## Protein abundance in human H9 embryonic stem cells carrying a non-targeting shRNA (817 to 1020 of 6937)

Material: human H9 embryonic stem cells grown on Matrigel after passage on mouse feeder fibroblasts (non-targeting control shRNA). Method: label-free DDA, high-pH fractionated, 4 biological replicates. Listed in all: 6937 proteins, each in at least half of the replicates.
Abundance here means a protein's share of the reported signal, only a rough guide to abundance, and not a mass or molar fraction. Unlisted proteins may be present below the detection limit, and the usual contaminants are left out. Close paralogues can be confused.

• Replication factor C subunit 4 (RFC4) [0.027%]
• Alkyldihydroxyacetonephosphate synthase, peroxisomal (AGPS) [0.027%]
• Serine/threonine-protein phosphatase PGAM5, mitochondrial (PGAM5) [0.027%]
• Alpha-adducin (ADD1) [0.027%]
• Protein diaphanous homolog 1 (DIAPH1) [0.027%]
• Amidophosphoribosyltransferase (PPAT) [0.027%]
• Zinc finger CCCH domain-containing protein 15 (ZC3H15) [0.027%]
• Large ribosomal subunit protein bL12m (MRPL12) [0.027%]
• RNA-binding protein 8A (RBM8A) [0.027%]
• Ribosome biogenesis protein BOP1 (BOP1) [0.027%]
• Large ribosomal subunit protein bL9m (MRPL9) [0.027%]
• ADP-sugar pyrophosphatase (NUDT5) [0.027%]
• Vacuolar protein sorting-associated protein 35 (VPS35) [0.027%]
• Tubulin-specific chaperone A (TBCA) [0.027%]
• Cofilin-1 (CFL1) [0.027%]
• U4/U6 small nuclear ribonucleoprotein Prp31 (PRPF31) [0.027%]
• CDGSH iron-sulfur domain-containing protein 2 (CISD2) [0.027%]
• Bromodomain-containing protein 4 (BRD4) [0.027%]
• Sortilin-related receptor (SORL1) [0.027%]
• Flotillin-1 (FLOT1) [0.027%]
• Desmoplakin (DSP) [0.027%]
• Exportin-7 (XPO7) [0.027%]
• Zyxin (ZYX) [0.027%]
• Pyrroline-5-carboxylate reductase 1, mitochondrial (PYCR1) [0.027%]
• 26S proteasome non-ATPase regulatory subunit 11 (PSMD11) [0.027%]
• Succinate--CoA ligase [ADP-forming] subunit beta, mitochondrial (SUCLA2) [0.027%]
• RuvB-like 2 (RUVBL2) [0.027%]
• Mitochondrial carrier homolog 2 (MTCH2) [0.026%]
• Parafibromin (Cdc73) [0.026%]
• NAD-dependent malic enzyme, mitochondrial (ME2) [0.026%]
• DnaJ homolog subfamily C member 8 (DNAJC8) [0.026%]
• Coxsackievirus and adenovirus receptor (CXADR) [0.026%]
• Lymphoid-specific helicase (HELLS) [0.026%]
• Poly(A)-specific ribonuclease PARN (PARN) [0.026%]
• Vesicle-associated membrane protein-associated protein A (VAPA) [0.026%]
• Periodic tryptophan protein 2 homolog (PWP2) [0.026%]
• Protein scribble homolog (SCRIB) [0.026%]
• DnaJ homolog subfamily B member 6 (DNAJB6) [0.026%]
• Coatomer subunit gamma-2 (COPG2) [0.026%]
• G-rich sequence factor 1 (GRSF1) [0.026%]
• Heat shock protein HSP 90-alpha (HSP90AA1) [0.026%]
• Histone-lysine N-methyltransferase SETD2 (SETD2) [0.026%]
• RNA-binding protein 34 (RBM34) [0.026%]
• Cytokine-like nuclear factor N-PAC (GLYR1) [0.026%]
• Bystin (BYSL) [0.026%]
• Eukaryotic translation initiation factor 2A (EIF2A) [0.026%]
• WW domain-binding protein 11 (WBP11) [0.026%]
• Delta-1-pyrroline-5-carboxylate dehydrogenase, mitochondrial (ALDH4A1) [0.026%]
• Heat shock protein beta-1 (HSPB1) [0.026%]
• Cohesin subunit SA-2 (STAG2) [0.026%]
• Cytochrome b-c1 complex subunit 1, mitochondrial (UQCRC1) [0.025%]
• Signal recognition particle subunit SRP54 (SRP54) [0.025%]
• Eukaryotic translation initiation factor 6 (EIF6) [0.025%]
• [Pyruvate dehydrogenase (acetyl-transferring)] kinase isozyme 3, mitochondrial (PDK3) [0.025%]
• Undifferentiated embryonic cell transcription factor 1 (UTF1) [0.025%]
• Hepatoma-derived growth factor (HDGF) [0.025%]
• WD repeat-containing protein 18 (WDR18) [0.025%]
• Dolichyl-diphosphooligosaccharide--protein glycosyltransferase subunit DAD1 (Dad1) [0.025%]
• Heterogeneous nuclear ribonucleoprotein L (HNRNPL) [0.025%]
• Ankycorbin (RAI14) [0.025%]
• Asparagine synthetase [glutamine-hydrolyzing] (ASNS) [0.025%]
• NADH-cytochrome b5 reductase 3 (CYB5R3) [0.025%]
• Epiplakin (EPPK1) [0.025%]
• Rho GTPase-activating protein 1 (ARHGAP1) [0.025%]
• Calumenin (CALU) [0.025%]
• DNA-directed RNA polymerases I, II, and III subunit RPABC3 (Polr2h) [0.025%]
• Peptidyl-prolyl cis-trans isomerase FKBP8 (FKBP8) [0.025%]
• Transport and Golgi organization protein 1 homolog (MIA3) [0.025%]
• Glutathione peroxidase 1 (GPX1) [0.025%]
• Probable ATP-dependent RNA helicase DDX10 (DDX10) [0.025%]
• Transmembrane protein 33 (TMEM33) [0.025%]
• Serine/threonine-protein phosphatase PP1-alpha catalytic subunit (PPP1CA) [0.025%]
• Cullin-1 (Cul1) [0.025%]
• Acyl-CoA-binding protein (DBI) [0.025%]
• Isoleucine--tRNA ligase, mitochondrial (IARS2) [0.025%]
• N-myc proto-oncogene protein (MYCN) [0.025%]
• Zinc finger MYM-type protein 2 (ZMYM2) [0.025%]
• Nucleoplasmin-3 (NPM3) [0.025%]
• U3 small nucleolar RNA-associated protein 15 homolog (UTP15) [0.025%]
• Farnesyl pyrophosphate synthase (FDPS) [0.025%]
• Serine/threonine-protein kinase 26 (STK26) [0.025%]
• Activity-dependent neuroprotector homeobox protein (ADNP) [0.025%]
• Pseudouridylate synthase 7 homolog (PUS7) [0.025%]
• Enhancer of mRNA-decapping protein 4 (EDC4) [0.025%]
• Actin-related protein 3 (ACTR3) [0.024%]
• ATP-dependent DNA helicase Q1 (RECQL) [0.024%]
• 4-trimethylaminobutyraldehyde dehydrogenase (ALDH9A1) [0.024%]
• Metastasis-associated protein MTA1 (MTA1) [0.024%]
• Small ribosomal subunit protein uS7m (MRPS7) [0.024%]
• REST corepressor 2 (RCOR2) [0.024%]
• Helicase MOV-10 (MOV10) [0.024%]
• Lysine--tRNA ligase (KARS1) [0.024%]
• 5'-nucleotidase domain-containing protein 2 (NT5DC2) [0.024%]
• High mobility group protein HMGI-C (HMGA2) [0.024%]
• Spermidine synthase (SRM) [0.024%]
• Heat shock 70 kDa protein 1B (HSPA1B/HSPA1A) [0.024%]
• Vimentin (VIM) [0.024%]
• Large proline-rich protein BAG6 (BAG6) [0.024%]
• Peripheral plasma membrane protein CASK (CASK) [0.024%]
• Neuroligin-4, X-linked (NLGN4X/NLGN4Y) [0.024%]
• Prostaglandin E synthase 3 (Ptges3) [0.024%]
• Protocadherin-1 (PCDH1) [0.024%]
• Small ribosomal subunit protein mS22 (MRPS22) [0.024%]
• mRNA turnover protein 4 homolog (MRTO4) [0.024%]
• Remodeling and spacing factor 1 (RSF1) [0.024%]
• Signal recognition particle 9 kDa protein (SRP9) [0.024%]
• Mitochondrial-processing peptidase subunit beta (PMPCB) [0.024%]
• Structural maintenance of chromosomes protein 4 (SMC4) [0.024%]
• Enoyl-CoA delta isomerase 1, mitochondrial (ECI1) [0.024%]
• Protein transport protein Sec24C (SEC24C) [0.024%]
• Flotillin-2 (FLOT2) [0.024%]
• Tyrosine--tRNA ligase, mitochondrial (YARS2) [0.024%]
• Nucleoporin p54 (NUP54) [0.024%]
• Tubulin--tyrosine ligase-like protein 12 (TTLL12) [0.024%]
• Serine--tRNA ligase, mitochondrial (SARS2) [0.024%]
• eIF5-mimic protein 1 (BZW2) [0.024%]
• Suppressor of SWI4 1 homolog (PPAN) [0.024%]
• Chromosome alignment-maintaining phosphoprotein 1 (CHAMP1) [0.024%]
• Signal transducer and activator of transcription 3 (Stat3) [0.024%]
• Cysteine--tRNA ligase, cytoplasmic (CARS1) [0.024%]
• Histidine--tRNA ligase, cytoplasmic (HARS1) [0.023%]
• Alkaline phosphatase, tissue-nonspecific isozyme (ALPL) [0.023%]
• Tryptophan--tRNA ligase, cytoplasmic (WARS1) [0.023%]
• Putative lipid scramblase CLPTM1 (CLPTM1) [0.023%]
• Vasodilator-stimulated phosphoprotein (VASP) [0.023%]
• WD repeat-containing protein 3 (WDR3) [0.023%]
• Beta-catenin-like protein 1 (CTNNBL1) [0.023%]
• RNA 2'-O-methyltransferase FBLL1 (Fbll1) [0.023%]
• Scaffold attachment factor B2 (SAFB2) [0.023%]
• DNA-directed RNA polymerases I and III subunit RPAC1 (POLR1C) [0.023%]
• Heat shock protein 105 kDa (HSPH1) [0.023%]
• THO complex subunit 6 (THOC6) [0.023%]
• Acyl-coenzyme A thioesterase 9, mitochondrial (ACOT9) [0.023%]
• Large ribosomal subunit protein uL29 (RPL35) [0.023%]
• (E3-independent) E2 ubiquitin-conjugating enzyme (UBE2O) [0.023%]
• DnaJ homolog subfamily C member 7 (DNAJC7) [0.023%]
• Golgi membrane protein 1 (GOLM1) [0.023%]
• U3 small nucleolar RNA-associated protein 18 homolog (UTP18) [0.023%]
• Emerin (EMD) [0.023%]
• Nucleoporin NUP188 (NUP188) [0.023%]
• WD repeat-containing protein 75 (WDR75) [0.023%]
• Serine/arginine-rich splicing factor 11 (SRSF11) [0.023%]
• Hypoxanthine-guanine phosphoribosyltransferase (HPRT1) [0.023%]
• Dynactin subunit 1 (DCTN1) [0.023%]
• Interferon-induced, double-stranded RNA-activated protein kinase (EIF2AK2) [0.023%]
• RNA-binding protein 10 (RBM10) [0.023%]
• Cleavage and polyadenylation specificity factor subunit 3 (CPSF3) [0.023%]
• Coiled-coil domain-containing protein 43 (CCDC43) [0.023%]
• Zinc phosphodiesterase ELAC protein 2 (ELAC2) [0.023%]
• DNA-directed RNA polymerase I subunit RPA34 (POLR1G) [0.023%]
• DNA ligase 1 (LIG1) [0.023%]
• Clathrin light chain A (CLTA) [0.023%]
• ADP/ATP translocase 3 (SLC25A6) [0.023%]
• Propionyl-CoA carboxylase beta chain, mitochondrial (PCCB) [0.022%]
• PRKC apoptosis WT1 regulator protein (PAWR) [0.022%]
• U6 snRNA-associated Sm-like protein LSm3 (Lsm3) [0.022%]
• Alpha-2-macroglobulin receptor-associated protein (LRPAP1) [0.022%]
• ATP-dependent zinc metalloprotease YME1L1 (YME1L1) [0.022%]
• Dynamin-2 (DNM2) [0.022%]
• Lethal(2) giant larvae protein homolog 1 (LLGL1) [0.022%]
• Small ribosomal subunit protein mS27 (MRPS27) [0.022%]
• Phosphoenolpyruvate carboxykinase [GTP], mitochondrial (PCK2) [0.022%]
• Probable ATP-dependent RNA helicase DHX37 (DHX37) [0.022%]
• Protein transport protein Sec31A (SEC31A) [0.022%]
• 14-3-3 protein theta (YWHAQ) [0.022%]
• RNA-binding protein with serine-rich domain 1 (Rnps1) [0.022%]
• Serine/arginine repetitive matrix protein 1 (SRRM1) [0.022%]
• CAAX prenyl protease 1 homolog (ZMPSTE24) [0.022%]
• Replication factor C subunit 1 (RFC1) [0.022%]
• Neuroguidin (NGDN) [0.022%]
• Ubiquitin-conjugating enzyme E2 K (Ube2k) [0.022%]
• Brefeldin A-inhibited guanine nucleotide-exchange protein 1 (ARFGEF1) [0.022%]
• Protein PRRC2A (PRRC2A) [0.022%]
• U4/U6 small nuclear ribonucleoprotein Prp4 (PRPF4) [0.022%]
• Prenylcysteine oxidase 1 (PCYOX1) [0.022%]
• Eukaryotic initiation factor 4A-II (EIF4A2) [0.022%]
• KH domain-containing RNA-binding protein QKI (Qki) [0.022%]
• Cysteine and histidine-rich domain-containing protein 1 (CHORDC1) [0.022%]
• Ras-related protein Rab-10 (Rab10) [0.022%]
• NACHT, LRR and PYD domains-containing protein 2 (NLRP2) [0.022%]
• DNA-directed RNA polymerase I subunit RPA1 (POLR1A) [0.022%]
• Glutaryl-CoA dehydrogenase, mitochondrial (GCDH) [0.022%]
• Dipeptidyl peptidase 3 (DPP3) [0.022%]
• Double-strand-break repair protein rad21 homolog (RAD21) [0.022%]
• Translocon-associated protein subunit alpha (SSR1) [0.022%]
• Regulator of chromosome condensation (RCC1) [0.022%]
• Nuclear receptor coactivator 5 (NCOA5) [0.022%]
• Large ribosomal subunit protein uL15m (MRPL15) [0.022%]
• Calcyclin-binding protein (CACYBP) [0.022%]
• Ubiquitin carboxyl-terminal hydrolase 9X (USP9X) [0.022%]
• DnaJ homolog subfamily C member 3 (DNAJC3) [0.022%]
• Cell growth-regulating nucleolar protein (LYAR) [0.022%]
• Sideroflexin-1 (SFXN1) [0.022%]
• E3 ubiquitin-protein ligase UBR4 (UBR4) [0.021%]
• ATP-dependent 6-phosphofructokinase, muscle type (PFKM) [0.021%]
• Damage-control phosphatase ARMT1 (ARMT1) [0.021%]
• General transcription factor 3C polypeptide 4 (GTF3C4) [0.021%]
• LINE-1 retrotransposable element ORF1 protein (L1RE1) [0.021%]
• H/ACA ribonucleoprotein complex subunit 2 (NHP2) [0.021%]
• Clathrin interactor 1 (CLINT1) [0.021%]
• Thioredoxin-dependent peroxide reductase, mitochondrial (PRDX3) [0.021%]
• RecQ-like DNA helicase BLM (BLM) [0.021%]
• 26S proteasome non-ATPase regulatory subunit 1 (PSMD1) [0.021%]
• Fructose-bisphosphate aldolase C (ALDOC) [0.021%]